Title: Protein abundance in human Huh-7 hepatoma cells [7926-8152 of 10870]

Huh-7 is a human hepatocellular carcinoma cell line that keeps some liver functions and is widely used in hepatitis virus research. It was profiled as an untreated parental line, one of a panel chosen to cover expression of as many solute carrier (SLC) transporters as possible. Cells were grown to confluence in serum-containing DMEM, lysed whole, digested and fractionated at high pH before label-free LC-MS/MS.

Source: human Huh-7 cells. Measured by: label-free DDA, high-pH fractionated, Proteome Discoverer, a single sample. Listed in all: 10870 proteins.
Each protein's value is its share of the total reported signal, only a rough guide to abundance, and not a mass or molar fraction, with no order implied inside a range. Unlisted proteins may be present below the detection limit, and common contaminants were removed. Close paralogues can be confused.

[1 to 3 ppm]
- ACTA1 Actin, alpha skeletal muscle
- ACTN3 Alpha-actinin-3
- ADCY3 Adenylate cyclase type 3
- ADM Pro-adrenomedullin
- AFF1 AF4/FMR2 family member 1
- AFG1L AFG1-like ATPase
- ALPK3 Alpha-protein kinase 3
- AMMECR1L AMMECR1-like protein
- AMPD3 AMP deaminase 3
- ANGEL1 Protein angel homolog 1
- ANKRD1 Ankyrin repeat domain-containing protein 1
- ANKRD22 Ankyrin repeat domain-containing protein 22
- ANTXR1 Anthrax toxin receptor 1
- ANXA13 Annexin A13
- AP1AR AP-1 complex-associated regulatory protein
- APEX2 DNA-(apurinic or apyrimidinic site) endonuclease 2
- APOBEC3B DNA dC->dU-editing enzyme APOBEC-3B
- APOBR Apolipoprotein B receptor
- ARAP2 Arf-GAP with Rho-GAP domain, ANK repeat and PH domain-containing protein 2
- ARHGAP45 Rho GTPase-activating protein 45
- ARHGAP6 Rho GTPase-activating protein 6
- ARL6 ADP-ribosylation factor-like protein 6
- ATP10B Phospholipid-transporting ATPase VB
- ATP13A2 Polyamine-transporting ATPase 13A2
- ATP8B1 Phospholipid-transporting ATPase IC
- ATP8B2 Phospholipid-transporting ATPase ID
- ATXN7L3 Ataxin-7-like protein 3
- BACE1 Beta-secretase 1
- BHMT Betaine--homocysteine S-methyltransferase 1
- BICRAL BRD4-interacting chromatin-remodeling complex-associated protein-like
- BSPRY B box and SPRY domain-containing protein
- BTBD1 BTB/POZ domain-containing protein 1
- CABLES1 CDK5 and ABL1 enzyme substrate 1
- CAMK1D Calcium/calmodulin-dependent protein kinase type 1D
- CAMK4 Calcium/calmodulin-dependent protein kinase type IV
- CARD8 Caspase recruitment domain-containing protein 8
- CCNC Cyclin-C
- CCNY Cyclin-Y
- CD99 CD99 antigen
- CDC42SE1 CDC42 small effector protein 1
- CEMIP Cell migration-inducing and hyaluronan-binding protein
- CEP295 Centrosomal protein of 295 kDa
- CEP68 Centrosomal protein of 68 kDa
- CERK Ceramide kinase
- CHCHD7 Coiled-coil-helix-coiled-coil-helix domain-containing protein 7
- CIAO2A Cytosolic iron-sulfur assembly component 2A
- CNTLN Centlein
- COL17A1 Collagen alpha-1(XVII) chain
- COPRS Coordinator of PRMT5 and differentiation stimulator
- CPAP Centrosomal P4.1-associated protein
- CRYM Ketimine reductase mu-crystallin
- CSAD Cysteine sulfinic acid decarboxylase
- CTNNBIP1 Beta-catenin-interacting protein 1
- CYP4X1 Cytochrome P450 4X1
- CYTH3 Cytohesin-3
- DCAF12 DDB1- and CUL4-associated factor 12
- DDX60L Probable ATP-dependent RNA helicase DDX60-like
- DEF6 Differentially expressed in FDCP 6 homolog
- DESI2 Deubiquitinase DESI2
- DNAJA4 DnaJ homolog subfamily A member 4
- DNAJC18 DnaJ homolog subfamily C member 18
- DNAJC22 DnaJ homolog subfamily C member 22
- DNAJC30 DnaJ homolog subfamily C member 30, mitochondrial
- DOP1A Protein DOP1A
- DUSP14 Dual specificity protein phosphatase 14
- DUSP4 Dual specificity protein phosphatase 4
- DYNLT3 Dynein light chain Tctex-type 3
- EEF1AKMT2 EEF1A lysine methyltransferase 2
- EEIG1 Early estrogen-induced gene 1 protein
- EIF2AK1 Eukaryotic translation initiation factor 2-alpha kinase 1
- ELL2 RNA polymerase II elongation factor ELL2
- EPHA4 Ephrin type-A receptor 4
- ERCC8 DNA excision repair protein ERCC-8
- ETFRF1 Electron transfer flavoprotein regulatory factor 1
- F2R Proteinase-activated receptor 1
- FAM135A Protein FAM135A
- FAM168A Protein FAM168A
- FAM241A Uncharacterized protein FAM241A
- FASTK Fas-activated serine/threonine kinase
- FBXO21 F-box only protein 21
- FBXW7 F-box/WD repeat-containing protein 7
- FGL1 Fibrinogen-like protein 1
- FMO3 Flavin-containing monooxygenase 3
- FUT3 3-galactosyl-N-acetylglucosaminide 4-alpha-L-fucosyltransferase FUT3
- GABARAPL1 Gamma-aminobutyric acid receptor-associated protein-like 1
- GINM1 Glycoprotein integral membrane protein 1
- GNB5 Guanine nucleotide-binding protein subunit beta-5
- GPANK1 G patch domain and ankyrin repeat-containing protein 1
- GTF2H5 General transcription factor IIH subunit 5
- HACE1 E3 ubiquitin-protein ligase HACE1
- HECW2 E3 ubiquitin-protein ligase HECW2
- HERPUD1 Homocysteine-responsive endoplasmic reticulum-resident ubiquitin-like domain member 1 protein
- HKDC1 Hexokinase HKDC1
- HMGN5 High mobility group nucleosome-binding domain-containing protein 5
- HPD 4-hydroxyphenylpyruvate dioxygenase
- IGFBP2 Insulin-like growth factor-binding protein 2
- IL17RB Interleukin-17 receptor B
- ITGA7 Integrin alpha-7
- ITGB8 Integrin beta-8
- ITPRIPL2 Inositol 1,4,5-trisphosphate receptor-interacting protein-like 2
- IVL Involucrin
- JPH1 Junctophilin-1
- KCTD12 BTB/POZ domain-containing protein KCTD12
- KDM5B Lysine-specific demethylase 5B
- KIF5A Kinesin heavy chain isoform 5A
- LAMC2 Laminin subunit gamma-2
- LMBR1 Limb region 1 protein homolog
- LRRC45 Leucine-rich repeat-containing protein 45
- MAGEA12 Melanoma-associated antigen 12
- MAP2K5 Dual specificity mitogen-activated protein kinase kinase 5
- MAPKAPK5 MAP kinase-activated protein kinase 5
- MBOAT2 Membrane-bound glycerophospholipid O-acyltransferase 2
- MCRIP1 Mapk-regulated corepressor-interacting protein 1
- MED10 Mediator of RNA polymerase II transcription subunit 10
- MED11 Mediator of RNA polymerase II transcription subunit 11
- MED13L Mediator of RNA polymerase II transcription subunit 13-like
- MEIS1 Homeobox protein Meis1
- METTL6 tRNA N(3)-cytidine methyltransferase METTL6
- MFSD8 Major facilitator superfamily domain-containing protein 8
- MIDN Midnolin
- MLX Max-like protein X
- MPDU1 Mannose-P-dolichol utilization defect 1 protein
- MPPE1 Metallophosphoesterase 1
- MT-ND1 NADH-ubiquinone oxidoreductase chain 1
- MTHFR Methylenetetrahydrofolate reductase (NADPH)
- MUC1 Mucin-1
- NFIX Nuclear factor 1 X-type
- NME2 Nucleoside diphosphate kinase B
- NPHP4 Nephrocystin-4
- NPPB Natriuretic peptides B
- OTUD3 OTU domain-containing protein 3
- PAG1 Phosphoprotein associated with glycosphingolipid-enriched microdomains 1
- PARP10 Protein mono-ADP-ribosyltransferase PARP10
- PCDHGA10 Protocadherin gamma-A10
- PCGF2 Polycomb group RING finger protein 2
- PCGF3 Polycomb group RING finger protein 3
- PCNX3 Pecanex-like protein 3
- PDCD7 Programmed cell death protein 7
- PDZRN3 E3 ubiquitin-protein ligase PDZRN3
- PER1 Period circadian protein homolog 1
- PEX12 Peroxisome assembly protein 12
- PEX26 Peroxisome assembly protein 26
- PLXDC2 Plexin domain-containing protein 2
- PNPLA4 Patatin-like phospholipase domain-containing protein 4
- POC1A POC1 centriolar protein homolog A
- POLM DNA-directed DNA/RNA polymerase mu
- POLR2K DNA-directed RNA polymerases I, II, and III subunit RPABC4
- PPRC1 Peroxisome proliferator-activated receptor gamma coactivator-related protein 1
- PRKAR2B cAMP-dependent protein kinase type II-beta regulatory subunit
- PROCR Endothelial protein C receptor
- PRODH Proline dehydrogenase 1, mitochondrial
- PRTG Protogenin
- PTPMT1 Phosphatidylglycerophosphatase and protein-tyrosine phosphatase 1
- PTPRE Receptor-type tyrosine-protein phosphatase epsilon
- RAB11B Ras-related protein Rab-11B
- RAB11FIP4 Rab11 family-interacting protein 4
- RAB38 Ras-related protein Rab-38
- RAC2 Ras-related C3 botulinum toxin substrate 2
- RAD9A Cell cycle checkpoint control protein RAD9A
- RANGRF Ran guanine nucleotide release factor
- RASAL1 RasGAP-activating-like protein 1
- REV3L DNA polymerase zeta catalytic subunit
- RGPD5 RANBP2-like and GRIP domain-containing protein 5/6
- RHOBTB1 Rho-related BTB domain-containing protein 1
- RILP Rab-interacting lysosomal protein
- RIPOR2 Rho family-interacting cell polarization regulator 2
- RMDN2 Regulator of microtubule dynamics protein 2
- RNASEL 2-5A-dependent ribonuclease
- RNF223 RING finger protein 223
- RPH3A Rabphilin-3A
- S1PR3 Sphingosine 1-phosphate receptor 3
- SAYSD1 SAYSvFN domain-containing protein 1
- SC5D Lathosterol oxidase
- SDCBP2 Syntenin-2
- SDCCAG8 Serologically defined colon cancer antigen 8
- SDHC Succinate dehydrogenase cytochrome b560 subunit, mitochondrial
- SECISBP2L Selenocysteine insertion sequence-binding protein 2-like
- SELENOM Selenoprotein M
- SEMA6A Semaphorin-6A
- SESN1 Sestrin-1
- SLC6A17 Sodium-dependent neutral amino acid transporter SLC6A17
- SMIM13 Small integral membrane protein 13
- SNAPC3 snRNA-activating protein complex subunit 3
- SOCS6 Suppressor of cytokine signaling 6
- SP110 Sp110 nuclear body protein
- STAT5B Signal transducer and activator of transcription 5B
- SUPT3H Transcription initiation protein SPT3 homolog
- TBC1D12 TBC1 domain family member 12
- TBPL1 TATA box-binding protein-like 1
- TBX2 T-box transcription factor TBX2
- TCTN3 Tectonic-3
- TEAD4 Transcriptional enhancer factor TEF-3
- TEDC2 Tubulin epsilon and delta complex protein 2
- THBS4 Thrombospondin-4
- TIMP1 Metalloproteinase inhibitor 1
- TMEM98 Transmembrane protein 98
- TMSB10 Thymosin beta-10
- TOPORS E3 ubiquitin-protein ligase Topors
- TPPP Tubulin polymerization-promoting protein
- TRMT44 Probable tRNA (uracil-O(2)-)-methyltransferase
- TSPAN1 Tetraspanin-1
- TUBA1A Tubulin alpha-1A chain
- UBE2D2 Ubiquitin-conjugating enzyme E2 D2
- UGT1A1 UDP-glucuronosyltransferase 1A1
- UHMK1 Serine/threonine-protein kinase Kist
- USP30 Ubiquitin carboxyl-terminal hydrolase 30
- WASF3 Actin-binding protein WASF3
- WDR53 WD repeat-containing protein 53
- WWC3 Protein WWC3
- ZBTB43 Zinc finger and BTB domain-containing protein 43
- ZC3H10 Zinc finger CCCH domain-containing protein 10
- ZDHHC21 Palmitoyltransferase ZDHHC21
- ZDHHC7 Palmitoyltransferase ZDHHC7
- ZER1 Protein zer-1 homolog
- ZIK1 Zinc finger protein interacting with ribonucleoprotein K
- ZMYM6 Zinc finger MYM-type protein 6
- ZNF114 Zinc finger protein 114
- ZNF121 Zinc finger protein 121
- ZNF146 Zinc finger protein OZF
- ZNF189 Zinc finger protein 189
- ZNF324 Zinc finger protein 324A
- ZNF524 Zinc finger protein 524
- ZNF552 Zinc finger protein 552
- ZNF580 Zinc finger protein 580
- ZNF595 Zinc finger protein 595
- ZNF852 Zinc finger protein 852
- ZSCAN25 Zinc finger and SCAN domain-containing protein 25